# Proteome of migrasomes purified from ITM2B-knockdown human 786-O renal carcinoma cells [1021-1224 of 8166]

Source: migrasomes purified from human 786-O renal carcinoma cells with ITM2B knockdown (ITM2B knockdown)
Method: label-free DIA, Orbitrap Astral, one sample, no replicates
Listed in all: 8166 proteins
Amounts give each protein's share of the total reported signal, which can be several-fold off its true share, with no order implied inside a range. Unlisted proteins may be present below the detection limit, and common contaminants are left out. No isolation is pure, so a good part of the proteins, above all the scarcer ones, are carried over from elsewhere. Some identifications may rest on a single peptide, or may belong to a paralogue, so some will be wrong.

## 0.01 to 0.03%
gene,name,annotated in
ABCF2,ATP-binding cassette sub-family F member 2,
ABHD11,sn-1-specific diacylglycerol lipase ABHD11,mitochondrion
ACSL4,Long-chain-fatty-acid--CoA ligase 4,mitochondrion and peroxisome
AIMP1,Aminoacyl tRNA synthase complex-interacting multifunctional protein 1,nucleus and cytoplasm
AIMP2,Aminoacyl tRNA synthase complex-interacting multifunctional protein 2,cytoplasm and cytosol
AMPD2,AMP deaminase 2,
ANP32A,Acidic leucine-rich nuclear phosphoprotein 32 family member A,nucleus and cytoplasm
ANP32E,Acidic leucine-rich nuclear phosphoprotein 32 family member E,cytoplasm and nucleus
AP2S1,AP-2 complex subunit sigma,cell membrane and membrane
ARCN1,Coatomer subunit delta,cytoplasm and Golgi
ARHGEF1,Rho guanine nucleotide exchange factor 1,cytoplasm and membrane
ARL1,ADP-ribosylation factor-like protein 1,Golgi and membrane
ATP2B2,Plasma membrane calcium-transporting ATPase 2,cell membrane and synapse
BRIX1,Ribosome biogenesis protein BRX1 homolog,nucleus and nucleolus
CAB39,Calcium-binding protein 39,cytoplasm
CAD,Multifunctional protein CAD,cytoplasm and nucleus
CAPN15,Calpain-15,
CASK,Peripheral plasma membrane protein CASK,nucleus and cytoplasm
CAT,Catalase,peroxisome
CBFB,Core-binding factor subunit beta,nucleus
CCDC47,PAT complex subunit CCDC47,endoplasmic reticulum and rough endoplasmic reticulum membrane
CDC37,Hsp90 co-chaperone Cdc37,cytoplasm
CERS2,Ceramide synthase 2,endoplasmic reticulum
CMPK1,UMP-CMP kinase,nucleus and cytoplasm
CNPY4,Protein canopy homolog 4,secreted
COPB2,Coatomer subunit beta',cytoplasm and cytosol
COPS8,COP9 signalosome complex subunit 8,cytoplasm and nucleus
COX20,"Cytochrome c oxidase assembly protein COX20, mitochondrial",mitochondrion
COX7C,"Cytochrome c oxidase subunit 7C, mitochondrial",mitochondrion
CTTN,Src substrate cortactin,cytoplasm and cytoskeleton
CUL1,Cullin-1,
DDX17,Probable ATP-dependent RNA helicase DDX17,nucleus and nucleolus
DDX3X,ATP-dependent RNA helicase DDX3X,cell membrane and nucleus
DDX46,Probable ATP-dependent RNA helicase DDX46,nucleus and cajal body
DENND4C,DENN domain-containing protein 4C,cytoplasmic vesicle membrane and cell membrane
DERL1,Derlin-1,endoplasmic reticulum
DNAAF5,Dynein axonemal assembly factor 5,cytoplasm and dynein axonemal particle
DNM2,Dynamin-2,cytoplasm and cytoskeleton
DPYSL2,Dihydropyrimidinase-related protein 2,cytoplasm and cytosol
ECI2,Enoyl-CoA delta isomerase 2,mitochondrion and peroxisome
EEF1E1,Eukaryotic translation elongation factor 1 epsilon-1,cytoplasm and cytosol
EFR3A,Protein EFR3 homolog A,cell membrane and cytoplasm
EHD2,EH domain-containing protein 2,cell membrane and membrane
EIF2S2,Eukaryotic translation initiation factor 2 subunit 2,cytoplasm and cytosol
EIF4G1,Eukaryotic translation initiation factor 4 gamma 1,cytoplasm and nucleus
EIF4G2,Eukaryotic translation initiation factor 4 gamma 2,
EIF4H,Eukaryotic translation initiation factor 4H,cytoplasm and perinuclear region
EIF5,Eukaryotic translation initiation factor 5,cytoplasm
ELAVL1,ELAV-like protein 1,cytoplasm and nucleus
ELOA,Elongin-A,nucleus
EMC2,ER membrane protein complex subunit 2,endoplasmic reticulum
EPPK1,Epiplakin,cytoplasm and cytoskeleton
EPRS1,Bifunctional glutamate/proline--tRNA ligase,cytoplasm and cytosol
ERH,Enhancer of rudimentary homolog,nucleus
ETF1,Eukaryotic peptide chain release factor subunit 1,cytoplasm
FDPS,Farnesyl pyrophosphate synthase,cytoplasm
FXR1,RNA-binding protein FXR1,cytoplasm and cytoplasmic ribonucleoprotein granule
GAN,Gigaxonin,cytoplasm and cytoskeleton
GATD3,"Glutamine amidotransferase-like class 1 domain-containing protein 3, mitochondrial",mitochondrion
GHITM,Growth hormone-inducible transmembrane protein,mitochondrion
GLOD4,Glyoxalase domain-containing protein 4,mitochondrion
GLRX3,Glutaredoxin-3,cytoplasm and cytosol
GNA13,Guanine nucleotide-binding protein subunit alpha-13,cell membrane and melanosome
GNG10,Guanine nucleotide-binding protein G(I)/G(S)/G(O) subunit gamma-10,cell membrane
GNG5,Guanine nucleotide-binding protein G(I)/G(S)/G(O) subunit gamma-5,cell membrane
GSR,"Glutathione reductase, mitochondrial",mitochondrion and cytoplasm
GSTM3,Glutathione S-transferase Mu 3,cytoplasm
HARS1,"Histidine--tRNA ligase, cytoplasmic",cytoplasm
HIBADH,"3-hydroxyisobutyrate dehydrogenase, mitochondrial",mitochondrion
HNRNPH3,Heterogeneous nuclear ribonucleoprotein H3,nucleus
HNRNPUL1,Heterogeneous nuclear ribonucleoprotein U-like protein 1,nucleus
HRAS,GTPase HRas,cell membrane and Golgi
HSDL2,Hydroxysteroid dehydrogenase-like protein 2,peroxisome and mitochondrion
HSPG2,Basement membrane-specific heparan sulfate proteoglycan core protein,secreted and extracellular space
IARS1,"Isoleucine--tRNA ligase, cytoplasmic",cytoplasm and cytosol
IDE,Insulin-degrading enzyme,cytoplasm and cytosol
IDH1,Isocitrate dehydrogenase [NADP] cytoplasmic,cytoplasm and cytosol
IDH3B,"Isocitrate dehydrogenase [NAD] subunit beta, mitochondrial",mitochondrion
IGFBP7,Insulin-like growth factor-binding protein 7,secreted
IL1RAP,Interleukin-1 receptor accessory protein,cell membrane and secreted
ITGB5,Integrin beta-5,cell membrane
KARS1,Lysine--tRNA ligase,cytoplasm and cytosol
KHDRBS1,"KH domain-containing, RNA-binding, signal transduction-associated protein 1",nucleus and cytoplasm
KIF20B,Kinesin-like protein KIF20B,nucleus and cytoplasm
KIF5B,Kinesin-1 heavy chain,cytoplasm and cytoskeleton
KPNA1,Importin subunit alpha-5,cytoplasm and nucleus
LAMB1,Laminin subunit beta-1,secreted and extracellular space
LAMC1,Laminin subunit gamma-1,secreted and extracellular space
LANCL1,Glutathione S-transferase LANCL1,cytoplasm and cell membrane
LARS1,"Leucine--tRNA ligase, cytoplasmic",cytoplasm
LMF2,Lipase maturation factor 2,endoplasmic reticulum
LPCAT3,Lysophospholipid acyltransferase 5,endoplasmic reticulum
LYPLA1,Acyl-protein thioesterase 1,cytoplasm and cell membrane
MAGOH,Protein mago nashi homolog,nucleus and cytoplasm
MAP2K2,Dual specificity mitogen-activated protein kinase kinase 2,cytoplasm and membrane
MAP4K4,Mitogen-activated protein kinase kinase kinase kinase 4,cytoplasm
MAPK14,Mitogen-activated protein kinase 14,cytoplasm and nucleus
MARS1,"Methionine--tRNA ligase, cytoplasmic",cytoplasm and cytosol
MCCC2,"Methylcrotonoyl-CoA carboxylase beta chain, mitochondrial",mitochondrion
MCM5,DNA replication licensing factor MCM5,nucleus and chromosome
MCM6,DNA replication licensing factor MCM6,nucleus and chromosome
MCU,"Calcium uniporter protein, mitochondrial",mitochondrion
MRPL19,Large ribosomal subunit protein bL19m,mitochondrion
MRPL24,Large ribosomal subunit protein uL24m,mitochondrion
MRPL38,Large ribosomal subunit protein mL38,mitochondrion
MRPL39,Large ribosomal subunit protein mL39,mitochondrion
MRPL47,Large ribosomal subunit protein uL29m,mitochondrion
MRPS22,Small ribosomal subunit protein mS22,mitochondrion
MRPS23,Small ribosomal subunit protein mS23,mitochondrion
MRPS26,Small ribosomal subunit protein mS26,mitochondrion
MRPS35,Small ribosomal subunit protein mS35,mitochondrion
MSH2,DNA mismatch repair protein Msh2,nucleus and chromosome
MT-CO3,Cytochrome c oxidase subunit 3,mitochondrion
MT-ND2,NADH-ubiquinone oxidoreductase chain 2,mitochondrion
MTHFD1,"C-1-tetrahydrofolate synthase, cytoplasmic",cytoplasm
MTPN,Myotrophin,cytoplasm and nucleus
NDUFB9,NADH dehydrogenase [ubiquinone] 1 beta subcomplex subunit 9,mitochondrion
NDUFS3,"NADH dehydrogenase [ubiquinone] iron-sulfur protein 3, mitochondrial",mitochondrion
NIBAN1,Protein Niban 1,cytoplasm and membrane
NIPSNAP1,Protein NipSnap homolog 1,mitochondrion
NIPSNAP2,Protein NipSnap homolog 2,mitochondrion
NIPSNAP3A,Protein NipSnap homolog 3A,cytoplasm and cytosol
NNT,"NAD(P) transhydrogenase, mitochondrial",mitochondrion
NSDHL,"Sterol-4-alpha-carboxylate 3-dehydrogenase, decarboxylating",endoplasmic reticulum and lipid droplet
NUCB2,Nucleobindin-2,Golgi and membrane
NUDT21,Cleavage and polyadenylation specificity factor subunit 5,nucleus and cytoplasm
NUDT5,ADP-sugar pyrophosphatase,nucleus
OPA1,"Dynamin-like GTPase OPA1, mitochondrial",mitochondrion
PAFAH1B2,Platelet-activating factor acetylhydrolase IB subunit alpha2,cytoplasm
PDCD10,Programmed cell death protein 10,cytoplasm and Golgi
PEBP1,Phosphatidylethanolamine-binding protein 1,cytoplasm
PFDN1,Prefoldin subunit 1,
PFDN6,Prefoldin subunit 6,
PIGG,"GPI ethanolamine phosphate transferase 2, catalytic subunit",endoplasmic reticulum
PITPNB,Phosphatidylinositol transfer protein beta isoform,Golgi and endoplasmic reticulum
PLIN3,Perilipin-3,lipid droplet and endosome membrane
PLXNB2,Plexin-B2,cell membrane
PNP,Purine nucleoside phosphorylase,cytoplasm
PNPT1,"Polyribonucleotide nucleotidyltransferase 1, mitochondrial",cytoplasm and mitochondrion
POLR3C,DNA-directed RNA polymerase III subunit RPC3,nucleus
PPIC,Peptidyl-prolyl cis-trans isomerase C,cytoplasm
PRC1,Protein regulator of cytokinesis 1,nucleus and cytoplasm
PRKDC,DNA-dependent protein kinase catalytic subunit,nucleus and nucleolus
PSMC3,26S proteasome regulatory subunit 6A,cytoplasm and nucleus
PSMD7,26S proteasome non-ATPase regulatory subunit 7,
PTPRJ,Receptor-type tyrosine-protein phosphatase eta,cell membrane and cell projection
PVR,Poliovirus receptor,cell membrane and secreted
RAB18,Ras-related protein Rab-18,endoplasmic reticulum and Golgi
RAD23B,UV excision repair protein RAD23 homolog B,nucleus and cytoplasm
RALB,Ras-related protein Ral-B,cell membrane and midbody
RAP2C,Ras-related protein Rap-2c,cytoplasm and recycling endosome membrane
RBM8A,RNA-binding protein 8A,nucleus and cytoplasm
RCN2,Reticulocalbin-2,endoplasmic reticulum
RDX,Radixin,cell membrane and cytoplasm
RFC2,Replication factor C subunit 2,nucleus
RPL34,Large ribosomal subunit protein eL34,cytoplasm and cytosol
RPL36A,Large ribosomal subunit protein eL42,cytoplasm
RPS17,Small ribosomal subunit protein eS17,cytoplasm and nucleus
RPS21,Small ribosomal subunit protein eS21,cytoplasm and cytosol
RPS7,Small ribosomal subunit protein eS7,cytoplasm and cytoskeleton
RTTN,Rotatin,cytoplasm and cytoskeleton
SEC23B,Protein transport protein Sec23B,cytoplasmic vesicle and copii-coated vesicle membrane
SEC63,Translocation protein SEC63 homolog,endoplasmic reticulum
SERBP1,SERPINE1 mRNA-binding protein 1,cytoplasm and nucleus
SERPINB6,Serpin B6,cytoplasm
SF3B3,Splicing factor 3B subunit 3,nucleus
SFPQ,"Splicing factor, proline- and glutamine-rich",nucleus and cytoplasm
SH3BP4,SH3 domain-binding protein 4,membrane and clathrin-coated pit
SH3GL1,Endophilin-A2,cytoplasm and early endosome membrane
SKP1,S-phase kinase-associated protein 1,
SLC1A4,Neutral amino acid transporter A,membrane and melanosome
SLC25A10,Mitochondrial dicarboxylate carrier,mitochondrion
SLC25A17,Peroxisomal membrane protein PMP34,cytoplasm and peroxisome
SLC25A22,Mitochondrial glutamate carrier 1,mitochondrion
SLC30A1,Proton-coupled zinc antiporter SLC30A1,cell membrane and basolateral cell membrane
SLC35A4,SLC35A4 upstream open reading frame protein,mitochondrion
SNRPB/SNRPN,Small nuclear ribonucleoprotein-associated proteins B and B',cytoplasm and cytosol
SNRPD1,Small nuclear ribonucleoprotein Sm D1,cytoplasm and cytosol
SPAG9,C-Jun-amino-terminal kinase-interacting protein 4,cytoplasm and perinuclear region
SPINDOC,Spindlin interactor and repressor of chromatin-binding protein,nucleus and chromosome
SRC,Proto-oncogene tyrosine-protein kinase Src,cell membrane and mitochondrion
SRPRB,Signal recognition particle receptor subunit beta,endoplasmic reticulum
STK25,Serine/threonine-protein kinase 25,cytoplasm and Golgi
SUCLG1,"Succinate--CoA ligase [ADP/GDP-forming] subunit alpha, mitochondrial",mitochondrion
TM4SF18,Transmembrane 4 L6 family member 18,membrane
TMCO1,Calcium load-activated calcium channel,endoplasmic reticulum and Golgi
TMEM109,Voltage-gated monoatomic cation channel TMEM109,nucleus and endoplasmic reticulum
TMEM97,Sigma intracellular receptor 2,rough endoplasmic reticulum membrane and nucleus
TMSB4X,Thymosin beta-4,cytoplasm and cytoskeleton
TNPO1,Transportin-1,cytoplasm and nucleus
TPBG,Trophoblast glycoprotein,cell membrane
TPD52,Tumor protein D52,
TUBGCP2,Gamma-tubulin complex component 2,cytoplasm and cytoskeleton
TWF2,Twinfilin-2,cytoplasm and cytoskeleton
U2AF2,Splicing factor U2AF 65 kDa subunit,nucleus
UBA3,NEDD8-activating enzyme E1 catalytic subunit,
UBE2K,Ubiquitin-conjugating enzyme E2 K,cytoplasm
UGP2,UTP--glucose-1-phosphate uridylyltransferase,cytoplasm
VBP1,Prefoldin subunit 3,cytoplasm and nucleus
VCAM1,Vascular cell adhesion protein 1,cell membrane and secreted
WARS1,"Tryptophan--tRNA ligase, cytoplasmic",cytoplasm
XRCC6,X-ray repair cross-complementing protein 6,nucleus and chromosome
YTHDC1,YTH domain-containing protein 1,nucleus
ZDHHC7,Palmitoyltransferase ZDHHC7,Golgi